**Nampt (Nicotinamide phosphoribosyltransferase) in Rattus norvegicus**

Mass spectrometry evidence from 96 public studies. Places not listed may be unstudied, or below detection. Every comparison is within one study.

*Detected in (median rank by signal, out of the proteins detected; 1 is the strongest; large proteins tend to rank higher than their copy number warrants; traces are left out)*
- NR8383 macrophages	#180 of 1300 (1 study)
- NR8383 cells	#300 of 3700 (2 studies, 140 to 470)
- left ventricle	#420 of 5400 (1 study)
- neurointermediate lobe of pituitary	#630 of 7400 (2 studies, 480 to 790)
- heart primordium	#660 of 7200 (1 study)
- heart left ventricle	#460 of 3300 (4 studies, 390 to 760)
- oligodendrocyte precursor cells	#480 of 3400 (1 study)
- right ventricle	#500 of 3200 (2 studies, 470 to 540)
- liver	#580 of 3300 (13 studies, middle half 540 to 770)
- heart ventricle	#500 of 2100 (1 study)
- primitive heart tube	#940 of 7100 (1 study)
- cultured neuronal cells	#900 of 6300 (1 study)
- INS-1 cells	#800 of 5000 (1 study)
- Sertoli cells	#760 of 4400 (1 study)
- muscle	#460 of 1400 (1 study)
- heart	#570 of 2100 (13 studies, middle half 520 to 660)
- INS-1 832/13 cells	#710 of 3200 (1 study)
- plantaris muscle	#420 of 1100 (1 study)
- INS-1E cells	#1000 of 6300 (2 studies, 830 to 1300)
- lung	#960 of 5100 (3 studies, 740 to 1600)
- PC12 cells	#820 of 3600 (3 studies, 300 to 1100)
- C6 cells	#450 of 1100 (2 studies, 210 to 680)
- right atrium	#1100 of 5700 (1 study)
- left atrium	#1100 of 5600 (1 study)
- lateral septum	#910 of 3800 (1 study)
- thymus	#940 of 3800 (1 study)
- spleen	#780 of 2600 (1 study)
- skeletal muscle	#770 of 2600 (2 studies, 440 to 1100)
- bone marrow mesenchymal stromal cells	#1400 of 7300 (1 study)
- frontal cortex	#1300 of 5800 (2 studies, 890 to 1600)
- medial prefrontal cortex	#1100 of 4500 (1 study)
- ovary	#870 of 2400 (1 study)
- cardiomyocytes	#1100 of 3500 (4 studies, 920 to 1200)
- kidney	#1000 of 2900 (5 studies, 730 to 1800)
- kidney tubules	#1500 of 5900 (1 study)
- spinal cord	#1500 of 5500 (4 studies, 1200 to 2300)
- glomerulus	#1600 of 6200 (1 study)
- R28 cells	#1300 of 4200 (1 study)
- trigeminal ganglion	#1400 of 4800 (1 study)
- nucleus accumbens	#1600 of 5900 (2 studies, 1500 to 1700)
- astrocytes	#1300 of 3700 (1 study)
- cortical neurons	#1500 of 4700 (1 study)
- cardiac fibroblasts	#1200 of 2800 (1 study)
- primary hepatocytes	#1100 of 2200 (1 study)
- brain	#1400 of 3200 (5 studies, 660 to 2300)
- colon	#1100 of 1800 (1 study)
- spermatocytes	#1700 of 4300 (1 study)
- spermatids	#1800 of 4200 (1 study)
- RCS cells	#1600 of 3400 (1 study)
- cardiomyocyte-neuron co-culture	#1500 of 2500 (1 study)
- neocortex	#1800 of 3300 (1 study)
- hippocampus	#2100 of 4600 (8 studies, middle half 1600 to 2200)
- testis	#1700 of 3000 (4 studies, 1200 to 2700)
- submandibular gland	#2200 of 4700 (1 study)
- medial amygdala	#2500 of 4500 (1 study)
- prostate	#2600 of 3900 (1 study)
- atrial cardiomyocytes	#2800 of 4400 (1 study)
- cerebellar white matter	#3000 of 4900 (1 study)
- cerebellum molecular layer	#3300 of 5100 (1 study)

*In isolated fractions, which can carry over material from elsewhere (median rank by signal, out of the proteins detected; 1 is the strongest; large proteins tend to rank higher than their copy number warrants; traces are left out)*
- NR8383 cells, culture medium	#100 of 780 (1 study)
- INS-1E cells, cytoplasm	#580 of 6800 (1 study)
- PC12 cells, culture medium	#310 of 1900 (1 study)
- brain, synaptic vesicles	#690 of 3200 (1 study)
- cultured neuronal cells, culture medium	#740 of 2900 (1 study)
- frontal cortex, synaptosomes	#1300 of 6700 (1 study)

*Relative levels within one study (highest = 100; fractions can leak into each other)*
- left ventricle 100, right ventricle 84, left atrium 24, right atrium 23
- liver 100, skeletal muscle 92, heart 78, lung 42, down to testis 23
- skeletal muscle 100, kidney 84, lung 71, testis 34
- angiotumoroids 100, microvascular fragment spheroids 57, tumor cell spheroids 35
- fractions of INS-1E cells: cytoplasm 100, whole 30, membranes 1, nucleus 1

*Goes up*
- angiotumoroid (tumor cells plus microvascular fragments) vs tumor cell spheroid, in angiotumoroids of primary rat breast tumor cells co-cultured with adipose-derived microvascular fragments in low-attachment culture vs spheroids of primary rat breast tumor cells grown in low-attachment culture: 2.9x (n=4)
- angiotumoroid (tumor cells plus microvascular fragments) vs microvascular fragment spheroid, in angiotumoroids of primary rat breast tumor cells co-cultured with adipose-derived microvascular fragments in low-attachment culture vs spheroids of rat adipose-derived microvascular fragments grown in low-attachment culture: 1.7x (n=4)
- 7-day myotubes vs undifferentiated myoblasts, in membrane-enriched fraction of rat L6 myoblast cell line differentiated into myotubes: 1.8x (n=3)
- 3D spheroid culture vs 2D monolayer culture, in primary cells from DMBA-induced mammary tumours of female Wistar rats, expanded in culture: 1.9x (n=5)

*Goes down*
- bile acid diet (1% w/w, 10 days) vs control diet, in colonic epithelial cells isolated from male Wistar Munich rats: 1.3x (n=5)
- Tbx18 transduction vs GFP transduction, in neonatal rat ventricular myocytes in culture: 1.8x (n=5)

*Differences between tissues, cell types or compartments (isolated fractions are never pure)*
- brain vs liver, in Rattus norvegicus: 2x lower (n=3)
- C6 glioma cells vs astrocytes, in Rattus norvegicus: quantified only in C6 glioma (n=11)
- cytoplasm vs total lysate, in Rattus norvegicus INS-1E cells: 2.5x higher (n=3)
- membrane fraction vs total lysate, in Rattus norvegicus INS-1E cells: 29x lower (n=3)
- nucleus vs total lysate, in Rattus norvegicus INS-1E cells: 28x lower (n=3)
- kidney vs liver, in Rattus norvegicus: 1.6x lower (n=3)
- left atrium vs left ventricle, in heart tissue of rats: 4.1x lower (n=3)
- liver vs brain, in Rattus norvegicus: 3.6x higher (n=8, technical repeats)
- right atrium vs right ventricle, in heart tissue of rats: 3.6x lower (n=3)
- testis vs liver, both fresh frozen, in Rattus norvegicus: 2.8x lower (n=4)
- testis vs kidney, in Rattus norvegicus: 2.4x lower (n=4)
- testis vs liver, in Rattus norvegicus: 1.8x lower (n=3)